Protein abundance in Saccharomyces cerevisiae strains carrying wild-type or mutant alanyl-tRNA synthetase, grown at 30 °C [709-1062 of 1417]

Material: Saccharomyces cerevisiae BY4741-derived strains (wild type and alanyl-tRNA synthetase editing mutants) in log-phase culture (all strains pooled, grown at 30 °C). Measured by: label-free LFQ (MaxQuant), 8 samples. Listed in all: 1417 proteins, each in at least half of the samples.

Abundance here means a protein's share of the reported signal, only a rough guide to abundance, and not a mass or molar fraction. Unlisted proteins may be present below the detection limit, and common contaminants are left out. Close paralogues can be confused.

rank	symbol	protein_name	amount (ppm)	detected_in
709	VMA7	V-type proton ATPase subunit F	72	8/8
710	SPT6	Transcription elongation factor SPT6	72	8/8
711	CENPK1137D_4984	Replication factor A protein 1	72	8/8
712	CENPK1137D_353	Importin subunit beta-3	71	8/8
713	CENPK1137D_5100	Saccharopine dehydrogenase	71	8/8
714	ALD2	Aldehyde dehydrogenase [NAD(P)+] 1	71	8/8
715	CDC12	Cell division control protein 12	70	8/8
716	PEP1	Vacuolar protein sorting/targeting protein VPS10	70	8/8
717	PWP1	Periodic tryptophan protein 1	70	8/8
718	IKI3	Elongator complex protein 1	69	8/8
719	CENPK1137D_408	Glucose-signaling factor 2	69	8/8
720	CENPK1137D_1819	Putative pyridoxal reductase	68	8/8
721	ARO7	Chorismate mutase	68	8/8
722	VIN7_2281	Squalene synthase	68	8/8
723	AIM2	Protein AIM2	68	8/8
724	CENPK1137D_3749	Malate dehydrogenase	67	8/8
725	AWRI1631_80900	Delta-1-pyrroline-5-carboxylate dehydrogenase, mitochondrial	67	8/8
726	GDB1	Glycogen debranching enzyme	67	8/8
727	EC1118_1B15_2278g	EC1118_1B15_2278p	67	8/8
728	VIN7_2209	Aspartyl aminopeptidase 4	67	8/8
729	GLO2	Hydroxyacylglutathione hydrolase, cytoplasmic isozyme	67	8/8
730	RPL26A	Large ribosomal subunit protein uL24A	66	5/8
731	CENPK1137D_4601	Uncharacterized protein	66	8/8
732	CENPK1137D_4474	Catabolic L-serine/threonine dehydratase	66	7/8
733	VIN7_0270	ADP-ribose pyrophosphatase	65	8/8
734	YKL033W-A	Probable pseudouridine-5'-phosphatase YKL033W-A	65	8/8
735	AWRI1631_50580	Vacuolar protein 8	65	8/8
736	RPB2	DNA-directed RNA polymerase II subunit RPB2	64	8/8
737	PYC1	Pyruvate carboxylase 1	64	8/8
738	CENPK1137D_102	ARS-binding factor 2, mitochondrial	63	8/8
739	PSP2	Protein PSP2	63	8/8
740	CENPK1137D_3456	Aspartokinase	63	8/8
741	CENPK1137D_2963	3-isopropylmalate dehydratase	62	8/8
742	CENPK1137D_4934	Glycine cleavage system H protein, mitochondrial	62	8/8
743	GLO1	Glyoxalase I	62	8/8
744	YNL208W	Uncharacterized protein YNL208W	62	8/8
745	CENPK1137D_4424	6-phosphogluconolactonase-like protein 2	61	8/8
746	ZEO1	Protein ZEO1	61	8/8
747	CENPK1137D_1369	Cell division control protein 11	61	8/8
748	CENPK1137D_5399	Lanosterol 14-alpha demethylase	61	8/8
749	PHO8	Repressible alkaline phosphatase	60	8/8
750	ERG2	C-8 sterol isomerase ERG2	60	8/8
751	SLA2	Protein SLA2	60	8/8
752	CENPK1137D_3729	26S proteasome regulatory subunit RPN6	60	8/8
753	LSG1	Large subunit GTPase 1	60	8/8
754	KRE2	Glycolipid 2-alpha-mannosyltransferase	59	8/8
755	PUS7	Multisubstrate pseudouridine synthase 7	59	8/8
756	CENPK1137D_2107	Vacuolar protein sorting-associated protein 21	59	8/8
757	EC1118_1M3_1662g	Lysophospholipase 1	59	8/8
758	CENPK1137D_3990	Hsp90 co-chaperone Cdc37	59	8/8
759	VIN7_3708	Iron transport multicopper oxidase FET3	58	8/8
760	CENPK1137D_5134	NADPH-dependent 1-acyldihydroxyacetone phosphate reductase	58	8/8
761	CENPK1137D_4981	Protein ERP1	58	8/8
762	BBC1	Myosin tail region-interacting protein MTI1	58	8/8
763	CENPK1137D_3304	NADPH-dependent aldehyde reductase ARI1	58	8/8
764	OST1	Dolichyl-diphosphooligosaccharide--protein glycosyltransferase subunit 1	58	8/8
765	UBC4	Ubiquitin-conjugating enzyme E2 4	57	7/8
766	CENPK1137D_2604	Protein kinase MCK1	57	8/8
767	AWRI1631_81030	Proteasome-interacting protein CIC1	57	8/8
768	CENPK1137D_1389	NADP-dependent oxidoreductase domain-containing protein	57	8/8
769	VIN7_3739	Chromatin structure-remodeling complex subunit RSC7	57	8/8
770	CENPK1137D_5355	Exopolyphosphatase	56	8/8
771	CENPK1137D_3505	Phosphoacetylglucosamine mutase	56	8/8
772	EC1118_1K5_3389g	Altered inheritance rate of mitochondria protein 29	56	8/8
773	CENPK1137D_3841	Aminomethyltransferase	55	8/8
774	CENPK1137D_4625	Vesicular-fusion protein SEC18	55	8/8
775	EHT1	Medium-chain fatty acid ethyl ester synthase/esterase 2	55	8/8
776	CENPK1137D_13	Rotenone-insensitive NADH-ubiquinone oxidoreductase, mitochondrial	55	8/8
777	CENPK1137D_3739	Putative carboxymethylenebutenolidase	55	8/8
778	AWRI1631_101470	LOG family protein YJL055W	54	8/8
779	CENPK1137D_3139	Ribosome-interacting GTPase 2	54	8/8
780	STO1	Nuclear cap-binding protein complex subunit 1	54	8/8
781	CENPK1137D_2714	Actin-related protein 2/3 complex subunit 2	54	8/8
782	SUC2	Invertase 2	54	8/8
783	GSH2	Glutathione synthetase GSH2	53	8/8
784	CENPK1137D_5143	Histidinol-phosphate aminotransferase	53	8/8
785	CENPK1137D_4224	Importin beta SMX1	53	8/8
786	CENPK1137D_3817	26S protease regulatory subunit 4 homolog	53	8/8
787	PAN1	Actin cytoskeleton-regulatory complex protein PAN1	53	8/8
788	SCRG_00832	Probable glycosidase CRH1	52	8/8
789	CENPK1137D_2698	UPF0674 endoplasmic reticulum membrane protein YNR021W	52	8/8
790	AWRI1631_81980	Cruciform DNA-recognizing protein 1	52	8/8
791	CENPK1137D_1913	tRNA pseudouridine synthase 1	52	8/8
792	CENPK1137D_4337	Ubiquitin-like protein SMT3	52	8/8
793	CENPK1137D_1428	Xanthine phosphoribosyltransferase 1	52	8/8
794	CENPK1137D_4036	T-complex protein 1 subunit alpha	52	8/8
795	CENPK1137D_747	Protein transport protein SEC61	51	8/8
796	ABP140	tRNA(Thr) (cytosine(32)-N(3))-methyltransferase	51	8/8
797	VIN7_1329	Peptide methionine sulfoxide reductase	51	8/8
798	CENPK1137D_418	AMP deaminase	51	7/8
799	CENPK1137D_1638	Mitochondrial import inner membrane translocase subunit TIM50	51	8/8
800	MAP2	Methionine aminopeptidase 2	50	8/8
801	CENPK1137D_1241	Probable kynurenine--oxoglutarate transaminase BNA3	50	8/8
802	HEK2	Heterogeneous nuclear rnp K-like protein 2	50	7/8
803	GPM2	Phosphoglycerate mutase 2	49	8/8
804	CENPK1137D_1055	Protein PET10	48	8/8
805	CENPK1137D_11	Serine/threonine-protein phosphatase	48	8/8
806	K7_DSE4	Endo-1,3(4)-beta-glucanase 1	48	8/8
807	CENPK1137D_3422	Chromatin structure-remodeling complex protein RSC8	48	8/8
808	NAB3	Nuclear polyadenylated RNA-binding protein 3	47	8/8
809	CENPK1137D_320	Phosphoribomutase	47	8/8
810	MYO2	Myosin-2	47	8/8
811	A0A6V8RXU0		47	8/8
812	K7_HEM1	5-aminolevulinate synthase	47	8/8
813	BMH1	Protein BMH1	47	7/8
814	AWRI1631_160350	Eukaryotic translation initiation factor 2 subunit beta	47	8/8
815	CENPK1137D_341	Serine palmitoyltransferase 1	46	8/8
816	NFS1	Cysteine desulfurase, mitochondrial	46	8/8
817	CENPK1137D_4714	Protein TOS1	46	8/8
818	CENPK1137D_3131	Clathrin light chain	46	8/8
819	BCP1	Protein BCP1	46	8/8
820	CENPK1137D_2266	Sulfurtransferase	46	8/8
821	AIM9	Altered inheritance of mitochondria protein 9, mitochondrial	45	8/8
822	CENPK1137D_930	Heat shock protein 70 homolog LHS1	45	8/8
823	CENPK1137D_3623	DNA helicase	45	8/8
824	CENPK1137D_3481	Aldehyde dehydrogenase 5, mitochondrial	45	8/8
825	CENPK1137D_3679	26S proteasome regulatory subunit RPN3	45	8/8
826	VIN7_3431	Chitin biosynthesis protein CHS5	45	8/8
827	FRA1	Putative Xaa-Pro aminopeptidase FRA1	45	8/8
828	RKI1	Ribose-5-phosphate isomerase	45	8/8
829	CENPK1137D_4920	Actin cytoskeleton-regulatory complex protein SLA1	45	8/8
830	UBP14	Ubiquitin carboxyl-terminal hydrolase 14	44	8/8
831	CENPK1137D_4486	Single-strand telomeric DNA-binding protein GBP2	44	8/8
832	CENPK1137D_1979	Nucleolar protein 12	44	8/8
833	SUB1	RNA polymerase II transcriptional coactivator SUB1	44	8/8
834	CENPK1137D_2644	Uncharacterized protein	44	8/8
835	GGA2	ADP-ribosylation factor-binding protein GGA2	43	8/8
836	VIN7_1969	Pyruvate dehydrogenase complex protein X component, mitochondrial	43	8/8
837	CENPK1137D_3730	Dolichyl-phosphate-mannose--protein mannosyltransferase 1	43	8/8
838	CENPK1137D_3194	Cell wall assembly regulator SMI1	42	8/8
839	SHS1	Seventh homolog of septin 1	42	8/8
840	MNN9	Mannan polymerase complexes subunit MNN9	42	8/8
841	UTR4	Enolase-phosphatase E1	42	8/8
842	HOG1	Mitogen-activated protein kinase HOG1	42	8/8
843	OXP1	5-oxoprolinase	42	8/8
844	VTC2	Vacuolar transporter chaperone complex subunit 2	42	8/8
845	A0A6L1B1H3		42	8/8
846	RPP1B	Large ribosomal subunit protein P1B	41	5/8
847	VIN7_1725	Guanine nucleotide exchange factor SRM1	41	8/8
848	URA8	CTP synthase 2	41	8/8
849	TCB1	Tricalbin-1	41	8/8
850	CENPK1137D_5038	DNA-directed RNA polymerase II subunit RPB3	40	8/8
851	CENPK1137D_4867	Protein phosphatase 2C homolog 3	40	8/8
852	CENPK1137D_4385	26S proteasome regulatory subunit RPN5	40	8/8
853	OSH7	Oxysterol-binding protein homolog 7	40	8/8
854	ACH1	Acetyl-CoA hydrolase	40	8/8
855	VIN7_2530	Cell wall protein YJL171C	40	8/8
856	CENPK1137D_1850	Beta-glucan synthesis-associated protein KRE6	39	8/8
857	YPR148C	Uncharacterized protein YPR148C	39	8/8
858	VIN7_3855	DnaJ-related protein SCJ1	39	8/8
859	CENPK1137D_4008	Reticulon-like protein	39	8/8
860	DUT1	Deoxyuridine 5'-triphosphate nucleotidohydrolase	39	8/8
861	CENPK1137D_4591	Probable quinone oxidoreductase	39	8/8
862	CENPK1137D_1421	Epsin-3	39	8/8
863	VIN7_3154	Dynamin-related protein DNM1	39	8/8
864	AWRI1631_23540	Sec sixty-one protein homolog	38	8/8
865	CENPK1137D_2269	Protein translocation protein SEC63	38	8/8
866	VIN7_4183	25S rRNA (cytosine(2870)-C(5))-methyltransferase	38	8/8
867	SHE10	Outer spore wall assembly protein SHE10	38	8/8
868	AWRI1631_133830	Zinc/cadmium resistance protein	38	8/8
869	VIN7_1250	Guanosine-diphosphatase	38	8/8
870	CENPK1137D_1412	CAAX prenyl protease 1	38	8/8
871	CENPK1137D_245	Mevalonate kinase	38	8/8
872	CENPK1137D_3322	Nicotinate-nucleotide pyrophosphorylase [carboxylating]	38	7/8
873	VIN7_10520	Signal recognition particle subunit SRP54	38	8/8
874	CENPK1137D_2236	Regulator of calcineurin 2	37	8/8
875	NUP2	Nucleoporin NUP2	37	8/8
876	CENPK1137D_277	Protein BCH1	37	8/8
877	KTR1	Alpha-1,2 mannosyltransferase KTR1	37	8/8
878	CENPK1137D_4035	Translation initiation factor eIF-2B subunit epsilon	37	8/8
879	VIN7_1189	Peptidyl-prolyl cis-trans isomerase	37	8/8
880	RPN13	26S proteasome regulatory subunit RPN13	37	8/8
881	CENPK1137D_2860	5-AMP-activated protein kinase subunit gamma	36	8/8
882	RFA2	Replication factor A protein 2	36	8/8
883	AWRI1631_122450	Epsin-2	36	8/8
884	CENPK1137D_2747	tRNA pseudouridine synthase 4	36	8/8
885	CENPK1137D_3243	Phosphopantetheine adenylyltransferase	36	8/8
886	CENPK1137D_623	Serine/threonine-protein kinase RCK2	36	8/8
887	VIN7_10427	Methylenetetrahydrofolate reductase	36	7/8
888	RPB11	DNA-directed RNA polymerase II subunit RPB11	35	8/8
889	CENPK1137D_659	Protein N-methyltransferase NNT1	35	8/8
890	CENPK1137D_5144	Nucleoporin NUP159	35	8/8
891	CENPK1137D_2180	Diphosphoinositol polyphosphate phosphohydrolase DDP1	35	8/8
892	CENPK1137D_3305	Alpha-mannosidase	35	8/8
893	AWRI1631_21230	Protein arginine N-methyltransferase 1	35	8/8
894	CENPK1137D_5181	Coatomer subunit epsilon	35	8/8
895	CENPK1137D_123	U3 small nucleolar RNA-associated protein 15	35	8/8
896	SSO2	Protein SSO2	35	8/8
897	CENPK1137D_1295	Homocitrate dehydratase, mitochondrial	35	8/8
898	CENPK1137D_720	Probable hydrolase NIT3	35	8/8
899	VIN7_1780	Mannosyl-oligosaccharide glucosidase	35	8/8
900	CENPK1137D_1512	Ribulose-phosphate 3-epimerase	35	8/8
901	IRC24	Benzil reductase ((S)-benzoin forming) IRC24	34	8/8
902	CENPK1137D_1801	26S proteasome regulatory subunit RPN7	34	8/8
903	CENPK1137D_1028	Mitochondrial outer membrane protein YKR018C	34	8/8
904	RPL22B	Large ribosomal subunit protein eL22B	34	8/8
905	YCK2	Casein kinase I homolog 2	34	8/8
906	CENPK1137D_3998	High mobility group protein 1	34	8/8
907	APD1	Actin patches distal protein 1	34	8/8
908	CENPK1137D_1159	Succinate dehydrogenase [ubiquinone] flavoprotein subunit, mitochondrial	34	8/8
909	CENPK1137D_1865	Vacuolar protein sorting-associated protein 4	34	8/8
910	CENPK1137D_2897	ATP-dependent RNA helicase DBP3	34	8/8
911	CENPK1137D_742	Elongation of fatty acids protein	34	8/8
912	CENPK1137D_2874	Nucleoporin SEH1	34	8/8
913	CENPK1137D_2792	DNA-directed RNA polymerase I subunit RPA49	33	8/8
914	CENPK1137D_4198	Vacuolar protein sorting-associated protein 74	33	8/8
915	GNA1	Glucosamine 6-phosphate N-acetyltransferase	33	8/8
916	ECM16	Probable ATP-dependent RNA helicase DHR1	33	8/8
917	CENPK1137D_768	ATPase family gene 2 protein	33	8/8
918	CENPK1137D_372	DUF985 domain-containing protein	33	8/8
919	YTM1	Ribosome biogenesis protein YTM1	33	8/8
920	VIN7_0175	Succinate-semialdehyde dehydrogenase	33	8/8
921	CENPK1137D_3367	DnaJ homolog 1, mitochondrial	32	8/8
922	CENPK1137D_4646	Hsp70 nucleotide exchange factor FES1	32	8/8
923	CENPK1137D_2296	Family of serine hydrolases 3	32	8/8
924	RPL21B	Large ribosomal subunit protein eL21B	32	8/8
925	CENPK1137D_213	MoaB/Mog domain-containing protein	32	8/8
926	CENPK1137D_3150	Transcription initiation factor IIF subunit alpha	32	8/8
927	ERG8	Phosphomevalonate kinase	32	8/8
928	CENPK1137D_2674	Ribosome biogenesis protein RLP7	32	8/8
929	GTT1	Glutathione S-transferase 1	32	8/8
930	CENPK1137D_112	Endoplasmic oxidoreductin-1	32	8/8
931	YNL108C	Uncharacterized protein YNL108C	32	8/8
932	CENPK1137D_4778	Peroxisomal-coenzyme A synthetase	31	8/8
933	CENPK1137D_225	Glycine dehydrogenase (decarboxylating), mitochondrial	31	8/8
934	VPS13	Intermembrane lipid transfer protein VPS13	31	8/8
935	CENPK1137D_1181	Serine/threonine-protein kinase YPK1	31	8/8
936	CENPK1137D_110	ATP-dependent helicase NAM7	31	8/8
937	CENPK1137D_2516	Protein ATP11, mitochondrial	31	8/8
938	CUE5	Ubiquitin-binding protein CUE5	30	8/8
939	CENPK1137D_3661	Nuclear GTP-binding protein NUG1	30	8/8
940	VIN7_0588	D-lactate dehydrogenase [cytochrome] 2, mitochondrial	30	8/8
941	CENPK1137D_5218	Glutamine-dependent NAD(+) synthetase	30	8/8
942	MLP1	Protein MLP1	30	8/8
943	AWRI1631_22430	Cyclin-dependent kinase 1	30	8/8
944	MET22	3'(2'),5'-bisphosphate nucleotidase	30	8/8
945	DOA1	Protein DOA1	30	8/8
946	VIN7_3238	Probable alanine aminotransferase, mitochondrial	30	8/8
947	CENPK1137D_2468	DNA-binding protein RAP1	30	8/8
948	A0A6L1BPN3		30	8/8
949	CIR2	Probable electron transfer flavoprotein-ubiquinone oxidoreductase, mitochondrial	30	8/8
950	CENPK1137D_1339	Cytochrome c iso-1	30	8/8
951	CENPK1137D_2362	Pyruvate kinase	30	8/8
952	CENPK1137D_333	ATP-dependent RNA helicase HAS1	29	8/8
953	CENPK1137D_3964	H/ACA ribonucleoprotein complex subunit 2	29	8/8
954	VIN7_0698	1-acyl-sn-glycerol-3-phosphate acyltransferase	29	8/8
955	RAS1	Ras-like protein 1	29	8/8
956	EC1118_1J19_0188g	Nuclear import protein MOG1	29	8/8
957	ECM29	Proteasome component ECM29	29	8/8
958	K7_LYS20	Homocitrate synthase, cytosolic isozyme	29	8/8
959	CENPK1137D_2904	DNA-directed RNA polymerase subunit	29	5/8
960	CENPK1137D_4532	Probable ribokinase	29	8/8
961	CENPK1137D_2809	Phosphatidylinositol transfer protein PDR16	29	8/8
962	FMP52	Protein FMP52, mitochondrial	29	8/8
963	CENPK1137D_1353	Centromere-binding protein 1	29	8/8
964	CENPK1137D_1312	Translation machinery-associated protein 22	29	8/8
965	CENPK1137D_5072	DNA primase	28	8/8
966	YBR137W	UPF0303 protein YBR137W	28	8/8
967	CENPK1137D_1315	Peptidyl-prolyl cis-trans isomerase ESS1	28	8/8
968	CENPK1137D_1949	Nuclear cap-binding protein subunit 2	28	8/8
969	CENPK1137D_3746	60S acidic ribosomal protein P1-alpha	28	6/8
970	CENPK1137D_3143	PAB1-binding protein 1	28	8/8
971	CENPK1137D_1822	Protein SCD6	28	8/8
972	DLD1	D-lactate dehydrogenase [cytochrome] 1, mitochondrial	28	8/8
973	CENPK1137D_1509	Sm-like protein LSm1	28	8/8
974	CENPK1137D_1998	20S rRNA accumulation protein 4	28	8/8
975	CENPK1137D_1516	Histone chaperone	28	8/8
976	PGA3	Plasma membrane-associated coenzyme Q6 reductase PGA3	27	8/8
977	VIN7_1805	Protein-lysine N-methyltransferase EFM5	27	8/8
978	MPM1	Mitochondrial peculiar membrane protein 1	27	8/8
979	AWRI1631_120130	ATP-dependent bile acid permease	27	8/8
980	CENPK1137D_3993	Protein transport protein SEC7	27	8/8
981	VIN7_8094	GPN-loop GTPase 1	27	8/8
982	PCC1	EKC/KEOPS complex subunit PCC1	26	8/8
983	GET4	Golgi to ER traffic protein 4	26	8/8
984	CENPK1137D_3959	Metal resistance protein YCF1	26	8/8
985	LSM2	LSM complex subunit LSM2	26	8/8
986	RPL8B	Large ribosomal subunit protein eL8B	26	5/8
987	STT3	Dolichyl-diphosphooligosaccharide--protein glycosyltransferase subunit STT3	26	8/8
988	AWRI1631_101220	Actin-related protein 4	26	8/8
989	CENPK1137D_2928	Transcription elongation factor S-II	25	8/8
990	CENPK1137D_4171	Survival factor 1	25	6/8
991	CENPK1137D_1514	Inorganic phosphate transporter PHO86	25	8/8
992	YGL082W	Uncharacterized protein YGL082W	25	8/8
993	YIM1	Protein YIM1	25	6/8
994	VIN7_3567	Signal recognition particle subunit SEC65	25	8/8
995	CENPK1137D_693	Chromatin structure-remodeling complex subunit SFH1	25	8/8
996	VIN7_3082	Elongation factor 1 alpha-like protein	25	8/8
997	CENPK1137D_1081	YKR070Wp-like protein	25	8/8
998	CENPK1137D_2419	YOL098Cp-like protein	25	8/8
999	SLY1	Protein SLY1	25	8/8
1000	CENPK1137D_2080	Casein kinase II subunit alpha	24	8/8
1001	UTP13	U3 small nucleolar RNA-associated protein 13	24	8/8
1002	YML131W	Uncharacterized membrane protein YML131W	24	7/8
1003	ARG5,6	Protein ARG5,6, mitochondrial	24	8/8
1004	K7_PAN6	Pantoate--beta-alanine ligase	24	8/8
1005	CENPK1137D_2502	GTP-binding protein RHO5	24	8/8
1006	VIN7_1477	Protein EMP47	24	7/8
1007	CENPK1137D_3997	Porphobilinogen deaminase	24	8/8
1008	RNQ1	[PIN+] prion protein RNQ1	23	8/8
1009	CENPK1137D_3173	Probable electron transfer flavoprotein subunit beta	23	8/8
1010	K7_YKL151C	ATP-dependent (S)-NAD(P)H-hydrate dehydratase	23	8/8
1011	RBG1	Ribosome-interacting GTPase 1	23	8/8
1012	CENPK1137D_4717	ADP-ribosylation factor-like protein 1	23	8/8
1013	VIN7_3724	YMR074C-like protein	23	8/8
1014	RIA1	Ribosome assembly protein 1	23	8/8
1015	TRM82	tRNA (guanine-N(7)-)-methyltransferase non-catalytic subunit TRM82	23	8/8
1016	AWRI1631_134080	Ceramide very long chain fatty acid hydroxylase	23	6/8
1017	DOT5	Peroxiredoxin DOT5	23	8/8
1018	CENPK1137D_2172	IMP-specific 5-nucleotidase 1	23	8/8
1019	AWRI1631_52210	Ubiquitin carboxyl-terminal hydrolase	23	8/8
1020	YOR283W	Broad-specificity phosphatase YOR283W	23	8/8
1021	CENPK1137D_1691	Coatomer subunit zeta	23	8/8
1022	CENPK1137D_64	Actin-like protein ARP9	23	8/8
1023	GSY1	Glycogen [starch] synthase isoform 1	23	8/8
1024	VIN7_5090	Low molecular weight phosphotyrosine protein phosphatase	23	7/8
1025	CENPK1137D_836	ATP-dependent RNA helicase DRS1	23	8/8
1026	SCY_4399	Protein FMP42	22	8/8
1027	SRB2	Mediator of RNA polymerase II transcription subunit 20	22	8/8
1028	CENPK1137D_3224	6-phosphogluconate dehydrogenase, decarboxylating	22	5/8
1029	CENPK1137D_161	Nucleoporin POM152	22	8/8
1030	CENPK1137D_4018	ATP-dependent RNA helicase MSS116, mitochondrial	22	8/8
1031	CMP2	Serine/threonine-protein phosphatase 2B catalytic subunit A2	22	8/8
1032	CENPK1137D_5243	SED5-binding protein 3	22	8/8
1033	CENPK1137D_575	Glycylpeptide N-tetradecanoyltransferase	22	8/8
1034	CENPK1137D_4454	ER membrane protein complex subunit 1	22	8/8
1035	CYC8	General transcriptional corepressor CYC8	21	8/8
1036	CENPK1137D_1825	Transcription factor SPN1	21	8/8
1037	CENPK1137D_3151	Protein HGH1	21	8/8
1038	VIN7_4507	Thymidylate synthase	21	8/8
1039	VIN7_5717	Protein SDS24	21	7/8
1040	MGM101	Mitochondrial genome maintenance protein MGM101	21	8/8
1041	GSC2	1,3-beta-glucan synthase component GSC2	21	8/8
1042	VIN7_3163	Ribosome biogenesis protein RLP24	21	8/8
1043	CENPK1137D_4085	Glucan 1,3-beta-glucosidase 2	21	8/8
1044	EC1118_1A20_1090g	Oxysterol-binding protein homolog 1	21	6/8
1045	MPP10	U3 small nucleolar RNA-associated protein MPP10	21	8/8
1046	CENPK1137D_2595	Actin cytoskeleton-regulatory complex protein END3	21	6/8
1047	AWRI1631_21600	YBR072Wp-like protein	21	8/8
1048	UBC13	Ubiquitin-conjugating enzyme E2 13	21	8/8
1049	VIN7_8442	Probable secreted beta-glucosidase UTH1	21	8/8
1050	RRS1	Regulator of ribosome biosynthesis	21	8/8
1051	CENPK1137D_3527	Histone acetyltransferase type B subunit 2	20	8/8
1052	CENPK1137D_543	Mitochondrial-processing peptidase subunit beta	20	6/8
1053	CENPK1137D_1429	Alpha-1,2-mannosyltransferase MNN5	20	8/8
1054	CENPK1137D_3559	U6 snRNA-associated Sm-like protein LSm5	20	7/8
1055	PBI2	Protease B inhibitor 2	20	8/8
1056	VIN7_10032	Metacaspase-1	20	8/8
1057	VTI1	t-SNARE VTI1	20	8/8
1058	AWRI1631_161380	NET1-associated nuclear protein 1	20	8/8
1059	MNN2	Alpha-1,2-mannosyltransferase MNN2	20	8/8
1060	CENPK1137D_5322	60S ribosomal export protein NMD3	20	8/8
1061	CENPK1137D_1492	DNA-directed RNA polymerase II subunit RPB4	20	8/8
1062	CENPK1137D_1092	Methylenetetrahydrofolate dehydrogenase	20	8/8